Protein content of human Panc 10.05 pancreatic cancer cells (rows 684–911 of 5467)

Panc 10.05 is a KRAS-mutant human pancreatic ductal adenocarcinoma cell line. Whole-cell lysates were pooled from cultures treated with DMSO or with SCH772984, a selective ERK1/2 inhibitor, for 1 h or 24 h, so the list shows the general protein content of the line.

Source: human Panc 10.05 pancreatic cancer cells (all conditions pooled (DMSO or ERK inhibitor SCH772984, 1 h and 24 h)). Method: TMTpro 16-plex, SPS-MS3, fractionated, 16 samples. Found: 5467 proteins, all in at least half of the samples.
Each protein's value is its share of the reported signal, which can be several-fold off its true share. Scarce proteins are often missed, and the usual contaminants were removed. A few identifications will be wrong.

| rank | gene | accession | name | amount (%) |
| --- | --- | --- | --- | --- |
| 684 | STT3B | Q8TCJ2 | Dolichyl-diphosphooligosaccharide--protein glycosyltransferase subunit STT3B | 0.025 |
| 685 | SRP9 | P49458 | Signal recognition particle 9 kDa protein | 0.025 |
| 686 | NOMO2 | Q5JPE7 | BOS complex subunit NOMO2 | 0.025 |
| 687 | AHSA1 | O95433 | Activator of 90 kDa heat shock protein ATPase homolog 1 | 0.025 |
| 688 | NUP155 | O75694 | Nuclear pore complex protein Nup155 | 0.025 |
| 689 | TFG | Q92734 | Protein TFG | 0.025 |
| 690 | VPS26A | O75436 | Vacuolar protein sorting-associated protein 26A | 0.025 |
| 691 | NOP56 | O00567 | Nucleolar protein 56 | 0.025 |
| 692 | ACO2 | Q99798 | Aconitate hydratase, mitochondrial | 0.025 |
| 693 | CYB5R3 | P00387 | NADH-cytochrome b5 reductase 3 | 0.025 |
| 694 | ABHD10 | Q9NUJ1 | Palmitoyl-protein thioesterase ABHD10, mitochondrial | 0.025 |
| 695 | UGDH | O60701 | UDP-glucose 6-dehydrogenase | 0.025 |
| 696 | MYDGF | Q969H8 | Myeloid-derived growth factor | 0.025 |
| 697 | RRP12 | Q5JTH9 | RRP12-like protein | 0.025 |
| 698 | MYH14 | Q7Z406 | Myosin-14 | 0.025 |
| 699 | SNRPB/SNRPN | P14678 | Small nuclear ribonucleoprotein-associated proteins B and B' | 0.025 |
| 700 | TRIP6 | Q15654 | Thyroid receptor-interacting protein 6 | 0.025 |
| 701 | GBF1 | Q92538 | Golgi-specific brefeldin A-resistance guanine nucleotide exchange factor 1 | 0.025 |
| 702 | CUL3 | Q13618 | Cullin-3 | 0.025 |
| 703 | GPD2 | P43304 | Glycerol-3-phosphate dehydrogenase, mitochondrial | 0.025 |
| 704 | LONP1 | P36776 | Lon protease homolog, mitochondrial | 0.025 |
| 705 | PSMA1 | P25786 | Proteasome subunit alpha type-1 | 0.025 |
| 706 | PGD | P52209 | 6-phosphogluconate dehydrogenase, decarboxylating | 0.025 |
| 707 | PFKM | P08237 | ATP-dependent 6-phosphofructokinase, muscle type | 0.025 |
| 708 | IDE | P14735 | Insulin-degrading enzyme | 0.025 |
| 709 | DLAT | P10515 | Dihydrolipoyllysine-residue acetyltransferase component of pyruvate dehydrogenase complex, mitochondrial | 0.025 |
| 710 | VBP1 | P61758 | Prefoldin subunit 3 | 0.025 |
| 711 | CSTB | P04080 | Cystatin-B | 0.025 |
| 712 | AP2A2 | O94973 | AP-2 complex subunit alpha-2 | 0.025 |
| 713 | ALDH18A1 | P54886 | Delta-1-pyrroline-5-carboxylate synthase | 0.025 |
| 714 | LGALS3BP | Q08380 | Galectin-3-binding protein | 0.024 |
| 715 | SRSF11 | Q05519 | Serine/arginine-rich splicing factor 11 | 0.024 |
| 716 | PSMA7 | O14818 | Proteasome subunit alpha type-7 | 0.024 |
| 717 | EIF3E | P60228 | Eukaryotic translation initiation factor 3 subunit E | 0.024 |
| 718 | PGM2 | Q96G03 | Phosphopentomutase | 0.024 |
| 719 | WDHD1 | O75717 | WD repeat and HMG-box DNA-binding protein 1 | 0.024 |
| 720 | RALB | P11234 | Ras-related protein Ral-B | 0.024 |
| 721 | RBM14 | Q96PK6 | RNA-binding protein 14 | 0.024 |
| 722 | EIF3J | O75822 | Eukaryotic translation initiation factor 3 subunit J | 0.024 |
| 723 | HINT1 | P49773 | Adenosine 5'-monophosphoramidase HINT1 | 0.024 |
| 724 | TMX1 | Q9H3N1 | Thioredoxin-related transmembrane protein 1 | 0.024 |
| 725 | CTNNB1 | P35222 | Catenin beta-1 | 0.024 |
| 726 | MTA2 | O94776 | Metastasis-associated protein MTA2 | 0.024 |
| 727 | ITGA3 | P26006 | Integrin alpha-3 | 0.024 |
| 728 | LYAR | Q9NX58 | Cell growth-regulating nucleolar protein | 0.024 |
| 729 | KPNA2 | P52292 | Importin subunit alpha-1 | 0.024 |
| 730 | ARHGAP29 | Q52LW3 | Rho GTPase-activating protein 29 | 0.024 |
| 731 | SRRT | Q9BXP5 | Serrate RNA effector molecule homolog | 0.024 |
| 732 | RAB2A | P61019 | Ras-related protein Rab-2A | 0.024 |
| 733 | PARP9 | Q8IXQ6 | Protein mono-ADP-ribosyltransferase PARP9 | 0.024 |
| 734 | SAR1A | Q9NR31 | Small COPII coat GTPase SAR1A | 0.024 |
| 735 | PHB2 | Q99623 | Prohibitin-2 | 0.024 |
| 736 | ATXN2L | Q8WWM7 | Ataxin-2-like protein | 0.024 |
| 737 | RPS17 | P08708 | Small ribosomal subunit protein eS17 | 0.024 |
| 738 | DLST | P36957 | Dihydrolipoyllysine-residue succinyltransferase component of 2-oxoglutarate dehydrogenase complex, mitochondrial | 0.024 |
| 739 | API5 | Q9BZZ5 | Apoptosis inhibitor 5 | 0.024 |
| 740 | CNBP | P62633 | CCHC-type zinc finger nucleic acid binding protein | 0.024 |
| 741 | PLRG1 | O43660 | Pleiotropic regulator 1 | 0.023 |
| 742 | SORD | Q00796 | Sorbitol dehydrogenase | 0.023 |
| 743 | DECR1 | Q16698 | 2,4-dienoyl-CoA reductase [(3E)-enoyl-CoA-producing], mitochondrial | 0.023 |
| 744 | PSMA2 | P25787 | Proteasome subunit alpha type-2 | 0.023 |
| 745 | DBI | P07108 | Acyl-CoA-binding protein | 0.023 |
| 746 | ERP44 | Q9BS26 | Endoplasmic reticulum resident protein 44 | 0.023 |
| 747 | FUBP3 | Q96I24 | Far upstream element-binding protein 3 | 0.023 |
| 748 | NSFL1C | Q9UNZ2 | NSFL1 cofactor p47 | 0.023 |
| 749 | APRT | P07741 | Adenine phosphoribosyltransferase | 0.023 |
| 750 | MTREX | P42285 | Exosome RNA helicase MTR4 | 0.023 |
| 751 | EIF3F | O00303 | Eukaryotic translation initiation factor 3 subunit F | 0.023 |
| 752 | ATP6V1C1 | P21283 | V-type proton ATPase subunit C 1 | 0.023 |
| 753 | TTLL12 | Q14166 | Tubulin--tyrosine ligase-like protein 12 | 0.023 |
| 754 | RRM2 | P31350 | Ribonucleoside-diphosphate reductase subunit M2 | 0.023 |
| 755 | SMCHD1 | A6NHR9 | Structural maintenance of chromosomes flexible hinge domain-containing protein 1 | 0.023 |
| 756 | DNM1L | O00429 | Dynamin-1-like protein | 0.023 |
| 757 | ACSF2 | Q96CM8 | Medium-chain acyl-CoA ligase ACSF2, mitochondrial | 0.023 |
| 758 | HIBADH | P31937 | 3-hydroxyisobutyrate dehydrogenase, mitochondrial | 0.023 |
| 759 | GNPNAT1 | Q96EK6 | Glucosamine 6-phosphate N-acetyltransferase | 0.023 |
| 760 | RAB3GAP1 | Q15042 | Rab3 GTPase-activating protein catalytic subunit | 0.023 |
| 761 | FKBP3 | Q00688 | Peptidyl-prolyl cis-trans isomerase FKBP3 | 0.023 |
| 762 | EIF3I | Q13347 | Eukaryotic translation initiation factor 3 subunit I | 0.023 |
| 763 | SRRM2 | Q9UQ35 | Serine/arginine repetitive matrix protein 2 | 0.023 |
| 764 | UBAP2L | Q14157 | Ubiquitin-associated protein 2-like | 0.023 |
| 765 | ANXA7 | P20073 | Annexin A7 | 0.023 |
| 766 | MCM7 | P33993 | DNA replication licensing factor MCM7 | 0.023 |
| 767 | YLPM1 | P49750 | YLP motif-containing protein 1 | 0.022 |
| 768 | SRP72 | O76094 | Signal recognition particle subunit SRP72 | 0.022 |
| 769 | PRPF19 | Q9UMS4 | Pre-mRNA-processing factor 19 | 0.022 |
| 770 | TXNDC5 | Q8NBS9 | Thioredoxin domain-containing protein 5 | 0.022 |
| 771 | PDXDC1 | Q6P996 | Pyridoxal-dependent decarboxylase domain-containing protein 1 | 0.022 |
| 772 | UGP2 | Q16851 | UTP--glucose-1-phosphate uridylyltransferase | 0.022 |
| 773 | PSMB3 | P49720 | Proteasome subunit beta type-3 | 0.022 |
| 774 | PLAA | Q9Y263 | Phospholipase A-2-activating protein | 0.022 |
| 775 | USP7 | Q93009 | Ubiquitin carboxyl-terminal hydrolase 7 | 0.022 |
| 776 | UAP1 | Q16222 | UDP-N-acetylhexosamine pyrophosphorylase | 0.022 |
| 777 | SAFB | Q15424 | Scaffold attachment factor B1 | 0.022 |
| 778 | NUP133 | Q8WUM0 | Nuclear pore complex protein Nup133 | 0.022 |
| 779 | EIF3H | O15372 | Eukaryotic translation initiation factor 3 subunit H | 0.022 |
| 780 | PREP | P48147 | Prolyl endopeptidase | 0.022 |
| 781 | TKFC | Q3LXA3 | Triokinase/FMN cyclase | 0.022 |
| 782 | C11orf68 | Q9H3H3 | UPF0696 protein C11orf68 | 0.022 |
| 783 | CBX5 | P45973 | Chromobox protein homolog 5 | 0.022 |
| 784 | PEPD | P12955 | Xaa-Pro dipeptidase | 0.022 |
| 785 | ALDH9A1 | P49189 | 4-trimethylaminobutyraldehyde dehydrogenase | 0.022 |
| 786 | FKBP8 | Q14318 | Peptidyl-prolyl cis-trans isomerase FKBP8 | 0.022 |
| 787 | CSDE1 | O75534 | Cold shock domain-containing protein E1 | 0.022 |
| 788 | STAT3 | P40763 | Signal transducer and activator of transcription 3 | 0.022 |
| 789 | SNX2 | O60749 | Sorting nexin-2 | 0.022 |
| 790 | IFI16 | Q16666 | Gamma-interferon-inducible protein 16 | 0.022 |
| 791 | RBM39 | Q14498 | RNA-binding protein 39 | 0.022 |
| 792 | FDPS | P14324 | Farnesyl pyrophosphate synthase | 0.022 |
| 793 | SRSF7 | Q16629 | Serine/arginine-rich splicing factor 7 | 0.021 |
| 794 | RIGI | O95786 | Antiviral innate immune response receptor RIG-I | 0.021 |
| 795 | HARS1 | P12081 | Histidine--tRNA ligase, cytoplasmic | 0.021 |
| 796 | DLD | P09622 | Dihydrolipoyl dehydrogenase, mitochondrial | 0.021 |
| 797 | RPS15 | P62841 | Small ribosomal subunit protein uS19 | 0.021 |
| 798 | ARF6 | P62330 | ADP-ribosylation factor 6 | 0.021 |
| 799 | CAB39 | Q9Y376 | Calcium-binding protein 39 | 0.021 |
| 800 | RPL15 | P61313 | Large ribosomal subunit protein eL15 | 0.021 |
| 801 | LRBA | P50851 | Lipopolysaccharide-responsive and beige-like anchor protein | 0.021 |
| 802 | GSR | P00390 | Glutathione reductase, mitochondrial | 0.021 |
| 803 | GLO1 | Q04760 | Lactoylglutathione lyase | 0.021 |
| 804 | NUDT21 | O43809 | Cleavage and polyadenylation specificity factor subunit 5 | 0.021 |
| 805 | EIF4A3 | P38919 | Eukaryotic initiation factor 4A-III | 0.021 |
| 806 | CYFIP1 | Q7L576 | Cytoplasmic FMR1-interacting protein 1 | 0.021 |
| 807 | CDC5L | Q99459 | Cell division cycle 5-like protein | 0.021 |
| 808 | RFC4 | P35249 | Replication factor C subunit 4 | 0.021 |
| 809 | DDX27 | Q96GQ7 | Probable ATP-dependent RNA helicase DDX27 | 0.021 |
| 810 | CARS1 | P49589 | Cysteine--tRNA ligase, cytoplasmic | 0.021 |
| 811 | NAPRT | Q6XQN6 | Nicotinate phosphoribosyltransferase | 0.021 |
| 812 | SNCG | O76070 | Gamma-synuclein | 0.021 |
| 813 | CCAR2 | Q8N163 | Cell cycle and apoptosis regulator protein 2 | 0.021 |
| 814 | RMDN1 | Q96DB5 | Regulator of microtubule dynamics protein 1 | 0.021 |
| 815 | NCLN | Q969V3 | BOS complex subunit NCLN | 0.021 |
| 816 | EIF4B | P23588 | Eukaryotic translation initiation factor 4B | 0.021 |
| 817 | S100A16 | Q96FQ6 | Protein S100-A16 | 0.021 |
| 818 | CYRIB | Q9NUQ9 | CYFIP-related Rac1 interactor B | 0.021 |
| 819 | UQCRC1 | P31930 | Cytochrome b-c1 complex subunit 1, mitochondrial | 0.021 |
| 820 | PICALM | Q13492 | Phosphatidylinositol-binding clathrin assembly protein | 0.021 |
| 821 | ECI2 | O75521 | Enoyl-CoA delta isomerase 2 | 0.021 |
| 822 | RPS19 | P39019 | Small ribosomal subunit protein eS19 | 0.021 |
| 823 | OGDH | Q02218 | 2-oxoglutarate dehydrogenase complex component E1 | 0.021 |
| 824 | NPLOC4 | Q8TAT6 | Nuclear protein localization protein 4 homolog | 0.021 |
| 825 | CHD4 | Q14839 | Chromodomain-helicase-DNA-binding protein 4 | 0.021 |
| 826 | UNC13D | Q70J99 | Protein unc-13 homolog D | 0.021 |
| 827 | ALDH1B1 | P30837 | Aldehyde dehydrogenase X, mitochondrial | 0.021 |
| 828 | TRIM16 | O95361 | Tripartite motif-containing protein 16 | 0.021 |
| 829 | RNMT | O43148 | mRNA cap guanine-N(7) methyltransferase | 0.021 |
| 830 | UQCRC2 | P22695 | Cytochrome b-c1 complex subunit 2, mitochondrial | 0.021 |
| 831 | RAB6A | P20340 | Ras-related protein Rab-6A | 0.021 |
| 832 | PARP14 | Q460N5 | Protein mono-ADP-ribosyltransferase PARP14 | 0.021 |
| 833 | EPS15 | P42566 | Epidermal growth factor receptor substrate 15 | 0.02 |
| 834 | XRN2 | Q9H0D6 | 5'-3' exoribonuclease 2 | 0.02 |
| 835 | RPS11 | P62280 | Small ribosomal subunit protein uS17 | 0.02 |
| 836 | CBX3 | Q13185 | Chromobox protein homolog 3 | 0.02 |
| 837 | CLTA | P09496 | Clathrin light chain A | 0.02 |
| 838 | BAG6 | P46379 | Large proline-rich protein BAG6 | 0.02 |
| 839 | FXR1 | P51114 | RNA-binding protein FXR1 | 0.02 |
| 840 | SLC25A3 | Q00325 | Solute carrier family 25 member 3 | 0.02 |
| 841 | NAPA | P54920 | Alpha-soluble NSF attachment protein | 0.02 |
| 842 | MET | P08581 | Hepatocyte growth factor receptor | 0.02 |
| 843 | RIF1 | Q5UIP0 | Telomere-associated protein RIF1 | 0.02 |
| 844 | H1-0 | P07305 | Histone H1.0 | 0.02 |
| 845 | CCAR1 | Q8IX12 | Cell division cycle and apoptosis regulator protein 1 | 0.02 |
| 846 | UTRN | P46939 | Utrophin | 0.02 |
| 847 | AIFM1 | O95831 | Apoptosis-inducing factor 1, mitochondrial | 0.02 |
| 848 | RAB5C | P51148 | Ras-related protein Rab-5C | 0.02 |
| 849 | XPO5 | Q9HAV4 | Exportin-5 | 0.02 |
| 850 | PFDN6 | O15212 | Prefoldin subunit 6 | 0.02 |
| 851 | DKC1 | O60832 | H/ACA ribonucleoprotein complex subunit DKC1 | 0.02 |
| 852 | GNB1 | P62873 | Guanine nucleotide-binding protein G(I)/G(S)/G(T) subunit beta-1 | 0.02 |
| 853 | RTCB | Q9Y3I0 | RNA-splicing ligase RtcB homolog | 0.02 |
| 854 | CRYZ | Q08257 | Quinone oxidoreductase | 0.02 |
| 855 | AGPS | O00116 | Alkyldihydroxyacetonephosphate synthase, peroxisomal | 0.02 |
| 856 | PSMB4 | P28070 | Proteasome subunit beta type-4 | 0.02 |
| 857 | NAA50 | Q9GZZ1 | N-alpha-acetyltransferase 50 | 0.02 |
| 858 | AP2M1 | Q96CW1 | AP-2 complex subunit mu | 0.02 |
| 859 | PML | P29590 | Protein PML | 0.02 |
| 860 | NCAPG2 | Q86XI2 | Condensin-2 complex subunit G2 | 0.02 |
| 861 | SLC25A13 | Q9UJS0 | Electrogenic aspartate/glutamate antiporter SLC25A13, mitochondrial | 0.02 |
| 862 | RECQL | P46063 | ATP-dependent DNA helicase Q1 | 0.02 |
| 863 | MGST1 | P10620 | Microsomal glutathione S-transferase 1 | 0.02 |
| 864 | EPCAM | P16422 | Epithelial cell adhesion molecule | 0.02 |
| 865 | NELFA | Q9H3P2 | Negative elongation factor A | 0.02 |
| 866 | EMG1 | Q92979 | Ribosomal RNA small subunit methyltransferase NEP1 | 0.02 |
| 867 | ANLN | Q9NQW6 | Anillin | 0.02 |
| 868 | NSF | P46459 | Vesicle-fusing ATPase | 0.02 |
| 869 | METAP2 | P50579 | Methionine aminopeptidase 2 | 0.02 |
| 870 | EDC4 | Q6P2E9 | Enhancer of mRNA-decapping protein 4 | 0.02 |
| 871 | WDR43 | Q15061 | WD repeat-containing protein 43 | 0.02 |
| 872 | NEK9 | Q8TD19 | Serine/threonine-protein kinase Nek9 | 0.02 |
| 873 | HNRNPA3 | P51991 | Heterogeneous nuclear ribonucleoprotein A3 | 0.02 |
| 874 | BZW1 | Q7L1Q6 | eIF5-mimic protein 2 | 0.02 |
| 875 | HK2 | P52789 | Hexokinase-2 | 0.019 |
| 876 | TBCA | O75347 | Tubulin-specific chaperone A | 0.019 |
| 877 | NUP160 | Q12769 | Nuclear pore complex protein Nup160 | 0.019 |
| 878 | ZFR | Q96KR1 | Zinc finger RNA-binding protein | 0.019 |
| 879 | LAD1 | O00515 | Ladinin-1 | 0.019 |
| 880 | ATRX | P46100 | Transcriptional regulator ATRX | 0.019 |
| 881 | NT5C2 | P49902 | Cytosolic purine 5'-nucleotidase | 0.019 |
| 882 | AGK | Q53H12 | Acylglycerol kinase, mitochondrial | 0.019 |
| 883 | HERC4 | Q5GLZ8 | Probable E3 ubiquitin-protein ligase HERC4 | 0.019 |
| 884 | RPL28 | P46779 | Large ribosomal subunit protein eL28 | 0.019 |
| 885 | GAPVD1 | Q14C86 | GTPase-activating protein and VPS9 domain-containing protein 1 | 0.019 |
| 886 | CCDC6 | Q16204 | Coiled-coil domain-containing protein 6 | 0.019 |
| 887 | PPWD1 | Q96BP3 | Peptidylprolyl isomerase domain and WD repeat-containing protein 1 | 0.019 |
| 888 | SEC24C | P53992 | Protein transport protein Sec24C | 0.019 |
| 889 | PSMD6 | Q15008 | 26S proteasome non-ATPase regulatory subunit 6 | 0.019 |
| 890 | SH3KBP1 | Q96B97 | SH3 domain-containing kinase-binding protein 1 | 0.019 |
| 891 | MVD | P53602 | Diphosphomevalonate decarboxylase | 0.019 |
| 892 | EPHA2 | P29317 | Ephrin type-A receptor 2 | 0.019 |
| 893 | STAU1 | O95793 | Double-stranded RNA-binding protein Staufen homolog 1 | 0.019 |
| 894 | SF3A3 | Q12874 | Splicing factor 3A subunit 3 | 0.019 |
| 895 | CUL5 | Q93034 | Cullin-5 | 0.019 |
| 896 | NAA15 | Q9BXJ9 | N-alpha-acetyltransferase 15, NatA auxiliary subunit | 0.019 |
| 897 | DDOST | P39656 | Dolichyl-diphosphooligosaccharide--protein glycosyltransferase 48 kDa subunit | 0.019 |
| 898 | SPTLC1 | O15269 | Serine palmitoyltransferase 1 | 0.019 |
| 899 | DYNLRB1 | Q9NP97 | Dynein light chain roadblock-type 1 | 0.019 |
| 900 | DNAJC13 | O75165 | DnaJ homolog subfamily C member 13 | 0.019 |
| 901 | EPS8L2 | Q9H6S3 | Epidermal growth factor receptor kinase substrate 8-like protein 2 | 0.019 |
| 902 | FAM3C | Q92520 | Protein FAM3C | 0.019 |
| 903 | NDC80 | O14777 | Kinetochore protein NDC80 homolog | 0.019 |
| 904 | MRPL9 | Q9BYD2 | Large ribosomal subunit protein bL9m | 0.019 |
| 905 | B2M | P61769 | Beta-2-microglobulin | 0.019 |
| 906 | DDX18 | Q9NVP1 | ATP-dependent RNA helicase DDX18 | 0.019 |
| 907 | RBM12 | Q9NTZ6 | RNA-binding protein 12 | 0.019 |
| 908 | DTX3L | Q8TDB6 | E3 ubiquitin-protein ligase DTX3L | 0.019 |
| 909 | PLXNB2 | O15031 | Plexin-B2 | 0.019 |
| 910 | RBM28 | Q9NW13 | RNA-binding protein 28 | 0.019 |
| 911 | BSG | P35613 | Basigin | 0.019 |